## Protein content of mouse colon with DSS-induced colitis (vehicle-treated) (rows 1–220 of 7482)

Male mice drank 3% dextran sulfate sodium (DSS), which injures the colonic epithelium and causes a colitis resembling ulcerative colitis. DSS was given in drinking water over the 11-day experiment, while the mice received a daily vehicle gavage. Whole colon was collected on day 11.

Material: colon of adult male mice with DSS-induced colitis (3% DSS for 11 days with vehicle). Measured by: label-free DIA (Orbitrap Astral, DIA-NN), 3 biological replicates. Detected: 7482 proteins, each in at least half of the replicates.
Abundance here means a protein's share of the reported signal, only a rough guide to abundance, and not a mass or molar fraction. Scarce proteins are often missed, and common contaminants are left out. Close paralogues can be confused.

Actin, cytoplasmic 1 (Actb): 49000 ppm; Histone H2AX (H2ax): 27000 ppm; Histone H2A type 1-B (H2ac4/H2ac6/H2ac7/…): 15000 ppm; Histone H2B type 1-F/J/L (H2bc7/H2bc12): 12000 ppm; Anterior gradient protein 2 homolog (Agr2): 12000 ppm; Histone H2B type 1-A (H2bc1): 12000 ppm; Beta-actin-like protein 2 (Actbl2): 12000 ppm; Tropomyosin 1, alpha (Tpm1): 11000 ppm; Myosin light polypeptide 6 (Myl6): 10000 ppm; Tropomyosin beta chain (Tpm2): 8000 ppm.
Elongation factor 1-alpha 1 (Eef1a1): 7900 ppm; Albumin (Alb): 7700 ppm; Histone H4 (H4c1): 7200 ppm; Transgelin (Tagln): 6600 ppm; Peptidyl-prolyl cis-trans isomerase A (Ppia): 6500 ppm; Keratin, type II cytoskeletal 8 (Krt8): 6400 ppm; Glyceraldehyde-3-phosphate dehydrogenase (Gapdh): 6300 ppm; Vimentin (Vim): 5600 ppm; Myosin-11 (Myh11): 4900 ppm; Desmin (Des): 4800 ppm.
Galectin-2 (Lgals2): 4700 ppm; Thioredoxin (Txn): 4600 ppm; Profilin-1 (Pfn1): 4500 ppm; Histone H1.2 (H1-2): 4500 ppm; Keratin, type I cytoskeletal 19 (Krt19): 4400 ppm; Tubulin alpha-1C chain (Tuba1c): 4100 ppm; 14-3-3 protein epsilon (Ywhae): 3700 ppm; Heat shock protein HSP 90-beta (Hsp90ab1): 3400 ppm; Calponin-1 (Cnn1): 3400 ppm; Protein S100-A9 (S100a9): 3300 ppm.
Myosin regulatory light polypeptide 9 (Myl9): 3100 ppm; Endoplasmic reticulum chaperone BiP (Hspa5): 3100 ppm; ATP synthase F(1) complex subunit alpha, mitochondrial (Atp5f1a): 3100 ppm; Tubulin alpha-4A chain (Tuba4a): 3000 ppm; Caveolae-associated protein 2 (Cavin2): 2900 ppm; Endoplasmin (Hsp90b1): 2900 ppm; Protein S100-A6 (S100a6): 2800 ppm; ATP synthase F(1) complex catalytic subunit beta, mitochondrial (Atp5f1b): 2700 ppm; Calmodulin-1 (Calm1/Calm2/Calm3): 2600 ppm; Heat shock cognate 71 kDa protein (Hspa8): 2600 ppm.
Alpha globin 1 (Hba-a1): 2600 ppm; Alpha-enolase (Eno1): 2600 ppm; Myosin-10 (Myh10): 2500 ppm; Protein disulfide-isomerase A3 (Pdia3): 2500 ppm; ADP/ATP translocase 2 (Slc25a5): 2500 ppm; Galectin-4 (Lgals4): 2300 ppm; Peroxiredoxin-1 (Prdx1): 2300 ppm; Filamin, alpha (Flna): 2300 ppm; Beta-globin (Hbb-bs): 2300 ppm; Histone H3.3C (H3-5/H3-3a): 2300 ppm.
Pyruvate kinase PKM (Pkm): 2200 ppm; Tubulin beta-6 chain (Tubb6): 2100 ppm; Eukaryotic translation initiation factor 3 subunit B (Eif3b): 2000 ppm; Tubulin beta-5 chain (Tubb5): 1900 ppm; Myosin light chain 1/3, skeletal muscle isoform (Myl1): 1900 ppm; L-lactate dehydrogenase A chain (Ldha): 1800 ppm; Calreticulin (Calr): 1800 ppm; Tubulin beta-3 chain (Tubb3): 1800 ppm; Cytoplasmic dynein 1 heavy chain 1 (Dync1h1): 1800 ppm; Galectin-1 (Lgals1): 1800 ppm.
Translational activator of cytochrome c oxidase 1 (Taco1): 1800 ppm; Sorting nexin-6 (Snx6): 1700 ppm; Heterogeneous nuclear ribonucleoproteins A2/B1 (Hnrnpa2b1): 1700 ppm; Fructose-bisphosphate aldolase A (Aldoa): 1700 ppm; Alpha-actinin-4 (Actn4): 1700 ppm; Histone H1.4 (H1-4): 1700 ppm; Peroxiredoxin-6 (Prdx6): 1700 ppm; Large ribosomal subunit protein P2 (Rplp2): 1600 ppm; Phosphoglycerate kinase 1 (Pgk1): 1600 ppm; Cofilin-1 (Cfl1): 1600 ppm.
Destrin (Dstn): 1600 ppm; Clathrin heavy chain 1 (Cltc): 1600 ppm; Tubulin beta-4B chain (Tubb4b): 1600 ppm; Superoxide dismutase [Cu-Zn] (Sod1): 1500 ppm; Integrin alpha-3 (Itga3): 1500 ppm; Protein disulfide-isomerase (P4hb): 1500 ppm; Glyceraldehyde-3-phosphate dehydrogenase, testis-specific (Gapdhs): 1500 ppm; 14-3-3 protein zeta/delta (Ywhaz): 1500 ppm; Histone H1.5 (H1-5): 1500 ppm; Malate dehydrogenase, mitochondrial (Mdh2): 1400 ppm.
AHNAK nucleoprotein (desmoyokin) (Ahnak): 1400 ppm; Creatine kinase B-type (Ckb): 1400 ppm; Acyl-CoA-binding protein (Dbi): 1400 ppm; Peroxiredoxin-4 (Prdx4): 1300 ppm; Glutathione S-transferase P 1 (Gstp1): 1300 ppm; Triosephosphate isomerase (Tpi1): 1300 ppm; Annexin A2 (Anxa2): 1300 ppm; Immunoglobulin heavy constant alpha (Igha): 1300 ppm; KxDL motif-containing protein 1 (Kxd1): 1300 ppm; Alpha-1-antitrypsin 1-5 (Serpina1e): 1300 ppm.
Myosin-9 (Myh9): 1200 ppm; Carbonic anhydrase 1 (Ca1): 1200 ppm; Nucleoside diphosphate kinase A (Nme1): 1200 ppm; Signal recognition particle subunit SRP72 (Srp72): 1200 ppm; 26S proteasome non-ATPase regulatory subunit 14 (Psmd14): 1200 ppm; Glutathione S-transferase Mu 1 (Gstm1): 1200 ppm; Cytochrome c, somatic (Cycs): 1200 ppm; Hemopexin (Hpx): 1200 ppm; Cysteine and glycine-rich protein 1 (Csrp1): 1200 ppm; Immunoglobulin kappa constant (Igkc): 1200 ppm.
Caldesmon 1 (Cald1): 1100 ppm; Sodium/potassium-transporting ATPase subunit alpha-1 (Atp1a1): 1100 ppm; Prothymosin alpha (Ptma): 1100 ppm; Exportin-2 (Cse1l): 1100 ppm; Small ribosomal subunit protein eS25 (Rps25): 1100 ppm; Alpha-actinin-1 (Actn1): 1100 ppm; Galectin-3 (Lgals3): 1100 ppm; 14-3-3 protein gamma (Ywhag): 1100 ppm; 10 kDa heat shock protein, mitochondrial (Hspe1): 1100 ppm; Heat shock protein beta-1 (Hspb1): 1100 ppm.
Perilipin 4 (Plin4): 1100 ppm; Serotransferrin (Tf): 1100 ppm; Kinesin-1 heavy chain (Kif5b): 1100 ppm; Cytochrome c oxidase subunit 2 (Mtco2): 1000 ppm; Beta-1,4-galactosyltransferase 1 (B4galt1): 1000 ppm; Small ribosomal subunit protein uS10 (Rps20): 1000 ppm; Solute carrier family 25 member 3 (Slc25a3): 1000 ppm; Elongation factor 2 (Eef2): 1000 ppm; Transgelin-2 (Tagln2): 1000 ppm; Tubulin beta-4A chain (Tubb4a): 1000 ppm.
Moesin (Msn): 1000 ppm; Lumican (Lum): 1000 ppm; Malate dehydrogenase, cytoplasmic (Mdh1): 1000 ppm; Caveolae-associated protein 1 (Cavin1): 1000 ppm; Creatine kinase U-type, mitochondrial (Ckmt1): 1000 ppm; Zymogen granule membrane protein 16 (Zg16): 990 ppm; Large ribosomal subunit protein uL11 (Rpl12): 980 ppm; Protein S100-A11 (S100a11): 960 ppm; Delta-1-pyrroline-5-carboxylate synthase (Aldh18a1): 960 ppm; LPS-responsive beige-like anchor (Lrba): 960 ppm.
UV radiation resistance-associated protein (Uvrag): 960 ppm; ATP synthase F(1) complex subunit delta, mitochondrial (Atp5f1d): 960 ppm; Myosin, light chain 12A, regulatory, non-sarcomeric (Myl12a): 960 ppm; E3 SUMO-protein ligase RanBP2 (Ranbp2): 950 ppm; Spliceosome RNA helicase Ddx39b (Ddx39b): 950 ppm; Translationally-controlled tumor protein (Tpt1): 940 ppm; Transketolase (Tkt): 940 ppm; Major vault protein (Mvp): 940 ppm; 60 kDa heat shock protein, mitochondrial (Hspd1): 930 ppm; Apolipoprotein A-I (Apoa1): 930 ppm.
Small ribosomal subunit protein uS13 (Rps18): 930 ppm; Adenylyl cyclase-associated protein 1 (Cap1): 930 ppm; Neutrophilic granule protein (Ngp): 930 ppm; Rho GDP-dissociation inhibitor 1 (Arhgdia): 910 ppm; Heterogeneous nuclear ribonucleoprotein K (Hnrnpk): 890 ppm; Large ribosomal subunit protein eL36 (Rpl36): 880 ppm; Small ribosomal subunit protein eS28 (Rps28): 880 ppm; Lon protease homolog, mitochondrial (Lonp1): 870 ppm; Prelamin-A/C (Lmna): 870 ppm; F-actin-capping protein subunit alpha-2 (Capza2): 870 ppm.
Small ribosomal subunit protein uS2 (Rpsa): 860 ppm; Small ribosomal subunit protein eS19 (Rps19): 860 ppm; Large ribosomal subunit protein uL5 (Rpl11): 860 ppm; Epithelial cell adhesion molecule (Epcam): 860 ppm; Cytochrome c oxidase subunit 5A, mitochondrial (Cox5a): 850 ppm; Calnexin (Canx): 850 ppm; Filamin-B (Flnb): 830 ppm; Vinculin (Vcl): 830 ppm; Sodium/potassium-transporting ATPase subunit beta-1 (Atp1b1): 830 ppm; Annexin A5 (Anxa5): 830 ppm.
Eukaryotic translation initiation factor 5A-1 (Eif5a): 830 ppm; Tryptophan--tRNA ligase, cytoplasmic (Wars1): 820 ppm; Protein disulfide-isomerase A6 (Pdia6): 820 ppm; Heterogeneous nuclear ribonucleoprotein A3 (Hnrnpa3): 810 ppm; High mobility group protein B2 (Hmgb2): 800 ppm; Regenerating islet-derived protein 3-beta (Reg3b): 800 ppm, seen in 2 of 3; Aldehyde dehydrogenase, mitochondrial (Aldh2): 800 ppm; Immunoglobulin heavy constant gamma 2B (Ighg2b): 790 ppm; Small ribosomal subunit protein uS3 (Rps3): 790 ppm; ATP synthase peripheral stalk subunit OSCP, mitochondrial (Atp5po): 780 ppm.
Large ribosomal subunit protein uL10 (Rplp0): 770 ppm; ADP-ribosylation factor 5 (Arf5): 770 ppm; Peptidyl-prolyl cis-trans isomerase B (Ppib): 770 ppm; Tropomyosin 3, related sequence 7 (Tpm3-rs7): 760 ppm; Rab GDP dissociation inhibitor beta (Gdi2): 760 ppm; Peroxiredoxin-5, mitochondrial (Prdx5): 750 ppm; Ras-related protein Rab-11B (Rab11b): 750 ppm; Cytochrome c oxidase subunit 4 isoform 1, mitochondrial (Cox4i1): 750 ppm; Ribosome-binding protein 1 (Rrbp1): 740 ppm; Small ribosomal subunit protein uS15 (Rps13): 740 ppm.
UDP-glucose:glycoprotein glucosyltransferase 1 (Uggt1): 730 ppm; Large ribosomal subunit protein uL1 (Rpl10a): 720 ppm; Fibrinogen gamma chain (Fgg): 720 ppm; SH3 domain-containing kinase-binding protein 1 (Sh3kbp1): 710 ppm; NEDD8-activating enzyme E1 catalytic subunit (Uba3): 710 ppm; Tropomyosin 3, gamma (Tpm3): 710 ppm; Non-selective voltage-gated ion channel VDAC1 (Vdac1): 710 ppm; ADP-ribosylation factor 4 (Arf4): 710 ppm; High mobility group protein B1 (Hmgb1): 710 ppm; Proteasome activator complex subunit 1 (Psme1): 710 ppm.
Carboxylesterase 1D (Ces1d): 700 ppm; Small ribosomal subunit protein uS11 (Rps14): 690 ppm; Citrate synthase, mitochondrial (Cs): 690 ppm; Elongation factor 1-beta (Eef1b): 690 ppm; ATP synthase peripheral stalk subunit d, mitochondrial (Atp5pd): 690 ppm; Aspartate aminotransferase, mitochondrial (Got2): 680 ppm; Coronin-1A (Coro1a): 680 ppm; Cysteine-rich protein 1 (Crip1): 670 ppm; Elongation factor 1-delta (Eef1d): 670 ppm; GTP-binding nuclear protein Ran (Ran): 670 ppm.
NADH dehydrogenase [ubiquinone] 1 alpha subcomplex subunit 10, mitochondrial (Ndufa10): 670 ppm; Glutathione S-transferase omega-1 (Gsto1): 670 ppm; Small ribosomal subunit protein eS4 (Rps4x): 670 ppm; 6-phosphogluconate dehydrogenase, decarboxylating (Pgd): 660 ppm; Large ribosomal subunit protein eL31 (Rpl31): 660 ppm; Alpha-1-antitrypsin 1-4 (Serpina1d): 660 ppm; Transitional endoplasmic reticulum ATPase (Vcp): 660 ppm; Cytochrome b-c1 complex subunit 2, mitochondrial (Uqcrc2): 650 ppm; Histone H2A.Z (H2az1/H2az2): 650 ppm; Small ribosomal subunit protein uS5 (Rps2): 650 ppm.
C-1-tetrahydrofolate synthase, cytoplasmic (Mthfd1): 650 ppm; Heterogeneous nuclear ribonucleoprotein U (Hnrnpu): 650 ppm; Large ribosomal subunit protein uL18 (Rpl5): 640 ppm; Proteasome subunit alpha type-6 (Psma6): 640 ppm; Caveolin-1 (Cav1): 640 ppm; Cytochrome c oxidase subunit 7A2, mitochondrial (Cox7a2): 640 ppm; Decorin (Dcn): 640 ppm; Small ribosomal subunit protein eS1 (Rps3a): 640 ppm; Ras-related protein Rab-1A (Rab1a): 640 ppm; Nucleoside diphosphate kinase (Nme1nme2): 640 ppm.

Smooth muscle contractile proteins (Myh11, desmin, calponin-1, transgelin, tropomyosins) and epithelial and goblet-cell proteins (Agr2, keratins 8 and 19, galectins 2 and 4) rank near the top, alongside histones. Actin isoforms share most of their peptides, so the high rank of skeletal muscle actin likely reflects smooth muscle and cytoplasmic actin rather than skeletal muscle. The neutrophil protein S100-A9 points to inflammatory infiltrate, and albumin and alpha globin come from blood retained in the tissue.